Slc25a16 (Solute carrier family 25 member 16), Rattus norvegicus

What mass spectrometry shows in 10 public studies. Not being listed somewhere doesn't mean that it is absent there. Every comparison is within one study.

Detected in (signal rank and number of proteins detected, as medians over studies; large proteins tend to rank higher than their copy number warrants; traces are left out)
  kidney tubules — #1900 of 5900 (1 study)
  glomerulus — #2600 of 6200 (1 study)
  liver — #2300 of 4100 (3 studies, 310 to 2400)
  kidney — #3600 of 7600 (2 studies, 3500 to 3700)
  prostate — #2600 of 3900 (1 study)
  INS-1E cells — #4400 of 10000 (1 study)
  cultured neuronal cells — #3600 of 6300 (1 study)
  heart — #4100 of 6700 (1 study)

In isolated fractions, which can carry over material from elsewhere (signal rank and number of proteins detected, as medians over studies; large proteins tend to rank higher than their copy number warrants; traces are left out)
  INS-1E cells, nucleus — #2000 of 9300 (1 study)
  INS-1E cells, membranes — #2300 of 9300 (1 study)

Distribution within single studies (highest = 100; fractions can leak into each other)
  fractions of INS-1E cells: nucleus 100, membranes 75, whole 27

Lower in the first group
  3 days of differentiation vs undifferentiated myoblasts — membrane-enriched fraction of rat L6 myoblast cell line differentiated into myotubes — 1.4-fold (n=3)
  7-day myotubes vs undifferentiated myoblasts — membrane-enriched fraction of rat L6 myoblast cell line differentiated into myotubes — 1.6-fold (n=3)

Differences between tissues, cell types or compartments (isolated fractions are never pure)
  membrane fraction vs total lysate — Rattus norvegicus INS-1E cells — 2.3-fold higher (n=3)
  nucleus vs total lysate — Rattus norvegicus INS-1E cells — 3.6-fold higher (n=3)